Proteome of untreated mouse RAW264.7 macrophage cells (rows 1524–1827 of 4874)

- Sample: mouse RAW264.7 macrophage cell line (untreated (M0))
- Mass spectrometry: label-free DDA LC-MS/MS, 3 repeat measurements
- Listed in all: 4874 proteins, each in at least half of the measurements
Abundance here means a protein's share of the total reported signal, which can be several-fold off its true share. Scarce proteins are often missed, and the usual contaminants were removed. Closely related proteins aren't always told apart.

symbol,protein_name,share (ppm)
Apbb1ip,Amyloid beta A4 precursor protein-binding family B member 1-interacting protein,70
Acad9,"Complex I assembly factor ACAD9, mitochondrial",70
Gstm1,Glutathione S-transferase Mu 1,70
Htatip2,Protein HTATIP2,70
Birc6,Dual E2 ubiquitin-conjugating enzyme/E3 ubiquitin-protein ligase BIRC6,70
Pcmt1,Protein-L-isoaspartate(D-aspartate) O-methyltransferase,70
Zc3hav1,Zinc finger CCCH-type antiviral protein 1,70
Sdf2l1,Stromal cell-derived factor 2-like protein 1,70
Dhrs1,Dehydrogenase/reductase SDR family member 1,70
Hm13,Signal peptide peptidase,70
Arfgap1,ADP-ribosylation factor GTPase-activating protein 1,70
Ndufa13,NADH dehydrogenase [ubiquinone] 1 alpha subcomplex subunit 13,70
Atp13a1,Endoplasmic reticulum transmembrane helix translocase,69
Ndufs6,"NADH dehydrogenase [ubiquinone] iron-sulfur protein 6, mitochondrial",69
Eif1,Eukaryotic translation initiation factor 1,69
Tsfm,"Elongation factor Ts, mitochondrial",69
Rcn2,Reticulocalbin-2,69
Thoc2,THO complex subunit 2,69
Luc7l3,Luc7-like protein 3,69
Smarcd2,SWI/SNF-related matrix-associated actin-dependent regulator of chromatin subfamily D member 2,69
Prpf38b,Pre-mRNA-splicing factor 38B,69
Spag9,C-Jun-amino-terminal kinase-interacting protein 4,69
Ndufb7,NADH dehydrogenase [ubiquinone] 1 beta subcomplex subunit 7,69
Reep5,Receptor expression-enhancing protein 5,68
Usp39,Ubiquitin carboxyl-terminal hydrolase 39,68
Prrc1,Protein PRRC1,68
Nmi,N-myc-interactor,68
Ndufa7,NADH dehydrogenase [ubiquinone] 1 alpha subcomplex subunit 7,68
Tcp11l2,T-complex protein 11-like protein 2,68
Dazap1,DAZ-associated protein 1,68
Psmb9,Proteasome subunit beta type-9,68
Surf4,Surfeit locus protein 4,68
Wdr12,Ribosome biogenesis protein WDR12,68
Etfdh,"Electron transfer flavoprotein-ubiquinone oxidoreductase, mitochondrial",68
Dpm1,Dolichol-phosphate mannosyltransferase subunit 1,68
Mtarc2,Mitochondrial amidoxime reducing component 2,68
Vbp1,Prefoldin subunit 3,68
Fkbp15,FK506-binding protein 15,68
Cul2,Cullin-2,67
Txndc17,Thioredoxin domain-containing protein 17,67
Npepl1,Probable aminopeptidase NPEPL1,67
Rnmt,mRNA cap guanine-N(7) methyltransferase,67
Rufy1,RUN and FYVE domain-containing protein 1,67
Ube3a,Ubiquitin-protein ligase E3A,67
Ccdc124,Coiled-coil domain-containing protein 124,67
Rpa2,Replication protein A 32 kDa subunit,67
Vps16,Vacuolar protein sorting-associated protein 16 homolog,67
Csrp1,Cysteine and glycine-rich protein 1,67
Arf5,ADP-ribosylation factor 5,67
Aarsd1,Alanyl-tRNA editing protein Aarsd1,67
Tm9sf3,Transmembrane 9 superfamily member 3,67
Cdkn2c,Cyclin-dependent kinase 4 inhibitor C,67
Fam50a,Protein FAM50A,67
Smpdl3b,Acid sphingomyelinase-like phosphodiesterase 3b,66
Scpep1,Retinoid-inducible serine carboxypeptidase,66
Tfam,"Transcription factor A, mitochondrial",66
Rpf2,Ribosome production factor 2 homolog,66
Thumpd3,tRNA (guanine(6)-N(2))-methyltransferase THUMP3,66
Abcb1b,ATP-dependent translocase ABCB1,66
Srsf10,Serine/arginine-rich splicing factor 10,66
Ddi2,Protein DDI1 homolog 2,66
Nipsnap1,Protein NipSnap homolog 1,66
Dnajc3,DnaJ homolog subfamily C member 3,66
Naa10,N-alpha-acetyltransferase 10,66
Pdcd5,Programmed cell death protein 5,66
Cops3,COP9 signalosome complex subunit 3,65
Pycr3,Pyrroline-5-carboxylate reductase 3,65
Bin2,Bridging integrator 2,65
Ppp6r3,Serine/threonine-protein phosphatase 6 regulatory subunit 3,65
Nup62,Nuclear pore glycoprotein p62,65
Stk24,Serine/threonine-protein kinase 24,65
Tm9sf4,Transmembrane 9 superfamily member 4,65
Nle1,Notchless protein homolog 1,65
Clk3,Dual specificity protein kinase CLK3,65
Eml4,Echinoderm microtubule-associated protein-like 4,65
Nploc4,Nuclear protein localization protein 4 homolog,65
Themis2,Protein THEMIS2,65
Stag2,Cohesin subunit SA-2,65
Pnkp,Bifunctional polynucleotide phosphatase/kinase,64
Tlr7,Toll-like receptor 7,64
Amdhd2,N-acetylglucosamine-6-phosphate deacetylase,64
Nfkb2,Nuclear factor NF-kappa-B p100 subunit,64
Bri3bp,BRI3-binding protein,64
Rasa4,Ras GTPase-activating protein 4,64
Ptpn23,Tyrosine-protein phosphatase non-receptor type 23,64
Hsd17b10,3-hydroxyacyl-CoA dehydrogenase type-2,64
Gmip,GEM-interacting protein,64
G3bp2,Ras GTPase-activating protein-binding protein 2,63
Denr,Density-regulated protein,63
Pnn,Pinin,63
Sms,Spermine synthase,63
Prpf3,U4/U6 small nuclear ribonucleoprotein Prp3,63
Ascc3,Activating signal cointegrator 1 complex subunit 3,63
Hsd17b8,(3R)-3-hydroxyacyl-CoA dehydrogenase,63
Ctbp1,C-terminal-binding protein 1,63
Sec63,Translocation protein SEC63 homolog,63
Itpr3,"Inositol 1,4,5-trisphosphate-gated calcium channel ITPR3",63
Atg3,Ubiquitin-like-conjugating enzyme ATG3,63
Surf6,Surfeit locus protein 6,63
Spcs1,Signal peptidase complex subunit 1,63
Wapl,Wings apart-like protein homolog,62
Yme1l1,ATP-dependent zinc metalloprotease YME1L1,62
Mcmbp,Mini-chromosome maintenance complex-binding protein,62
Mrps22,Small ribosomal subunit protein mS22,62
Rfc5,Replication factor C subunit 5,62
Gmpr2,GMP reductase 2,62
Eps15l1,Epidermal growth factor receptor substrate 15-like 1,62
Ctnnbl1,Beta-catenin-like protein 1,62
Ptrh2,"Peptidyl-tRNA hydrolase 2, mitochondrial",62
Lin7c,Protein lin-7 homolog C,62
Camk1,Calcium/calmodulin-dependent protein kinase type 1,62
Nmd3,60S ribosomal export protein NMD3,61
Chchd3,MICOS complex subunit Mic19,61
Ogt,UDP-N-acetylglucosamine--peptide N-acetylglucosaminyltransferase 110 kDa subunit,61
Zc3h15,Zinc finger CCCH domain-containing protein 15,61
Stk10,Serine/threonine-protein kinase 10,61
Man2b2,Epididymis-specific alpha-mannosidase,61
Psmd9,26S proteasome non-ATPase regulatory subunit 9,61
Nif3l1,NIF3-like protein 1,61
Chmp1a,Charged multivesicular body protein 1a,61
Sec61g,Protein transport protein Sec61 subunit gamma,61
Wdr5,WD repeat-containing protein 5,61
Sf3a2,Splicing factor 3A subunit 2,61
Kpna6,Importin subunit alpha-7,61
Atad1,Outer mitochondrial transmembrane helix translocase,61
Tmx1,Thioredoxin-related transmembrane protein 1,61
Stt3b,Dolichyl-diphosphooligosaccharide--protein glycosyltransferase subunit STT3B,60
Eps15,Epidermal growth factor receptor substrate 15,60
Mat2b,Methionine adenosyltransferase 2 subunit beta,60
Sqor,"Sulfide:quinone oxidoreductase, mitochondrial",60
Arhgap30,Rho GTPase-activating protein 30,60
Inf2,Inverted formin-2,60
Eif2b5,Translation initiation factor eIF2B subunit epsilon,60
Mad2l1,Mitotic spindle assembly checkpoint protein MAD2A,60
Gtpbp1,GTP-binding protein 1,60
Nt5c,"5'(3')-deoxyribonucleotidase, cytosolic type",60
Rabggta,Geranylgeranyl transferase type-2 subunit alpha,60
Pspc1,Paraspeckle component 1,60
Tsr1,Pre-rRNA-processing protein TSR1 homolog,60
Ndufs8,"NADH dehydrogenase [ubiquinone] iron-sulfur protein 8, mitochondrial",60
Cdk11b,Cyclin-dependent kinase 11B,60
Pgrmc2,Membrane-associated progesterone receptor component 2,60
Cpox,"Oxygen-dependent coproporphyrinogen-III oxidase, mitochondrial",60
Ftsj3,pre-rRNA 2'-O-ribose RNA methyltransferase FTSJ3,60
Cers2,Ceramide synthase 2,60
Lamtor5,Ragulator complex protein LAMTOR5,60
Ndufa2,NADH dehydrogenase [ubiquinone] 1 alpha subcomplex subunit 2,59
Dcaf13,DDB1- and CUL4-associated factor 13,59
Map1s,Microtubule-associated protein 1S,59
Cstf2,Cleavage stimulation factor subunit 2,59
Man2b1,Lysosomal alpha-mannosidase,59
Dnpep,Aspartyl aminopeptidase,59
Qki,KH domain-containing RNA-binding protein QKI,59
Pgm2,Phosphopentomutase,59
Rsbn1,Lysine-specific demethylase 9,59
Atp6v1g1,V-type proton ATPase subunit G 1,59
Parvg,Gamma-parvin,59
Cbfb,Core-binding factor subunit beta,59
Uqcrq,Cytochrome b-c1 complex subunit 8,59
Ptcd3,Small ribosomal subunit protein mS39,59
Lyn,Tyrosine-protein kinase Lyn,59
Cpne1,Copine-1,59
Isoc1,Isochorismatase domain-containing protein 1,58
Ostc,Oligosaccharyltransferase complex subunit OSTC,58
Cisd2,CDGSH iron-sulfur domain-containing protein 2,58
Sec61b,Protein transport protein Sec61 subunit beta,58
Zyx,Zyxin,58
Ints3,Integrator complex subunit 3,58
Serpinb8,Serpin B8,58
Pcyox1,Prenylcysteine oxidase 1,58
Srp9,Signal recognition particle 9 kDa protein,58
Poglut3,Protein O-glucosyltransferase 3,58
Lamtor3,Ragulator complex protein LAMTOR3,58
Rragc,Ras-related GTP-binding protein C,58
Mpst,3-mercaptopyruvate sulfurtransferase,58
Kdm1a,Lysine-specific histone demethylase 1A,58
Pfdn1,Prefoldin subunit 1,58
Elp1,Elongator complex protein 1,58
Mrpl19,Large ribosomal subunit protein bL19m,58
Rad21,Double-strand-break repair protein rad21 homolog,58
Zranb2,Zinc finger Ran-binding domain-containing protein 2,58
Utp14a,U3 small nucleolar RNA-associated protein 14 homolog A,57
Lactb,"Serine beta-lactamase-like protein LACTB, mitochondrial",57
Ensa,Alpha-endosulfine,57
Apmap,Adipocyte plasma membrane-associated protein,57
Acat2,"Acetyl-CoA acetyltransferase, cytosolic",57
Tlr2,Toll-like receptor 2,57
Cops6,COP9 signalosome complex subunit 6,57
Fth1,Ferritin heavy chain,57
Supt6h,Transcription elongation factor SPT6,57
Smarce1,SWI/SNF-related matrix-associated actin-dependent regulator of chromatin subfamily E member 1,57
P4ha1,Prolyl 4-hydroxylase subunit alpha-1,57
Mphosph10,U3 small nucleolar ribonucleoprotein protein MPP10,57
Rab21,Ras-related protein Rab-21,56
Bcat1,"Branched-chain-amino-acid aminotransferase, cytosolic",56
Nadk,NAD kinase,56
Trmt2a,tRNA (uracil-5-)-methyltransferase homolog A,56
Acp1,Low molecular weight phosphotyrosine protein phosphatase,56
Marcksl1,MARCKS-related protein,56
Ndufc2,NADH dehydrogenase [ubiquinone] 1 subunit C2,56
Gtf2b,Transcription initiation factor IIB,56
Colec12,Collectin-12,56
Ppp5c,Serine/threonine-protein phosphatase 5,56
Tsg101,Tumor susceptibility gene 101 protein,56
Hdac2,Histone deacetylase 2,56
Gnaq,Guanine nucleotide-binding protein G(q) subunit alpha,56
Tial1,Nucleolysin TIAR,56
Casp8,Caspase-8,56
Pmpcb,Mitochondrial-processing peptidase subunit beta,56
Nqo2,Ribosyldihydronicotinamide dehydrogenase [quinone],55
Dap3,Small ribosomal subunit protein mS29,55
Ccdc88b,Coiled-coil domain-containing protein 88B,55
Glyr1,Cytokine-like nuclear factor N-PAC,55
Fcho2,F-BAR domain only protein 2,55
Lypla2,Acyl-protein thioesterase 2,55
Lss,Lanosterol synthase,55
Ddx47,Probable ATP-dependent RNA helicase DDX47,55
Trmt112,Multifunctional methyltransferase subunit TRM112-like protein,55
Nub1,NEDD8 ultimate buster 1,55
Rock2,Rho-associated protein kinase 2,55
Prp4k,Serine/threonine-protein kinase PRP4 homolog,55
Arfgap2,ADP-ribosylation factor GTPase-activating protein 2,55
Nemf,Ribosome quality control complex subunit NEMF,55
Glb1,Beta-galactosidase,55
Cul4b,Cullin-4B,55
Gphn,Gephyrin,54
Sympk,Symplekin,54
Ifit1,Antiviral innate immune response effector IFIT1,54
Mfsd10,Major facilitator superfamily domain-containing protein 10,54
Tmem38b,Trimeric intracellular cation channel type B,54
Prkar2a,cAMP-dependent protein kinase type II-alpha regulatory subunit,54
Plin3,Perilipin-3,54
Bag6,Large proline-rich protein BAG6,54
Napg,Gamma-soluble NSF attachment protein,54
Gmppb,Mannose-1-phosphate guanylyltransferase catalytic subunit beta,54
Cd180,CD180 antigen,54
Peak1,Inactive tyrosine-protein kinase PEAK1,54
Ivd,"Isovaleryl-CoA dehydrogenase, mitochondrial",54
Pfdn6,Prefoldin subunit 6,54
Pdcd6,Programmed cell death protein 6,54
Tmem214,Transmembrane protein 214,54
Sf3b6,Splicing factor 3B subunit 6,54
Herc4,Probable E3 ubiquitin-protein ligase HERC4,54
Wdr77,Methylosome protein WDR77,54
Pccb,"Propionyl-CoA carboxylase beta chain, mitochondrial",54
Ndufb10,NADH dehydrogenase [ubiquinone] 1 beta subcomplex subunit 10,54
Tpp1,Tripeptidyl-peptidase 1,54
Gpx1,Glutathione peroxidase 1,54
Sephs1,"Selenide, water dikinase 1",53
Wasf2,Actin-binding protein WASF2,53
Ppil1,Peptidyl-prolyl cis-trans isomerase-like 1,53
Sf3b5,Splicing factor 3B subunit 5,53
Ik,Protein Red,53
Psmb10,Proteasome subunit beta type-10,53
Pin1,Peptidyl-prolyl cis-trans isomerase NIMA-interacting 1,53
Golga5,Golgin subfamily A member 5,53
Dok3,Docking protein 3,53
Lamtor1,Ragulator complex protein LAMTOR1,53
Usp4,Ubiquitin carboxyl-terminal hydrolase 4,53
Arglu1,Arginine and glutamate-rich protein 1,53
Psmg2,Proteasome assembly chaperone 2,53
Aaas,Aladin,53
Ctps2,CTP synthase 2,53
Ak3,"GTP:AMP phosphotransferase AK3, mitochondrial",53
Rbm26,RNA-binding protein 26,53
Lrrc40,Leucine-rich repeat-containing protein 40,53
Klhdc4,Kelch domain-containing protein 4,53
Esyt2,Extended synaptotagmin-2,53
Uhrf1,E3 ubiquitin-protein ligase UHRF1,53
Pfdn5,Prefoldin subunit 5,53
Epn1,Epsin-1,53
Ndufv2,"NADH dehydrogenase [ubiquinone] flavoprotein 2, mitochondrial",53
Cwc15,Spliceosome-associated protein CWC15 homolog,53
Ilkap,Integrin-linked kinase-associated serine/threonine phosphatase 2C,53
Rhbdf2,Inactive rhomboid protein 2,53
Bckdha,"2-oxoisovalerate dehydrogenase subunit alpha, mitochondrial",52
Larp4b,La-related protein 4B,52
Myo1f,Unconventional myosin-If,52
Exosc6,Exosome complex component MTR3,52
Trip12,E3 ubiquitin-protein ligase TRIP12,52
Tbrg4,FAST kinase domain-containing protein 4,52
Snx27,Sorting nexin-27,52
Unc93b1,Protein unc-93 homolog B1,52
Timm8a1,Mitochondrial import inner membrane translocase subunit Tim8 A,52
Ndufb5,"NADH dehydrogenase [ubiquinone] 1 beta subcomplex subunit 5, mitochondrial",52
Naaa,N-acylethanolamine-hydrolyzing acid amidase,52
Tbl3,Transducin beta-like protein 3,52
Ndufa6,NADH dehydrogenase [ubiquinone] 1 alpha subcomplex subunit 6,51
Utp6,U3 small nucleolar RNA-associated protein 6 homolog,51
Cpsf3,Cleavage and polyadenylation specificity factor subunit 3,51
Pus1,Pseudouridylate synthase 1 homolog,51
Gtf2f2,General transcription factor IIF subunit 2,51
Tiprl,TIP41-like protein,51
Shc1,SHC-transforming protein 1,51
Hpf1,Histone PARylation factor 1,51
Nfkb1,Nuclear factor NF-kappa-B p105 subunit,51
Sun2,SUN domain-containing protein 2,51
Tmem33,Transmembrane protein 33,51
Tnfaip8l2,Tumor necrosis factor alpha-induced protein 8-like protein 2,51
Rbm17,Splicing factor 45,51
Sh3glb1,Endophilin-B1,51
Ppwd1,Peptidylprolyl isomerase domain and WD repeat-containing protein 1,51
Pbdc1,Protein PBDC1,51
Nup50,Nuclear pore complex protein Nup50,50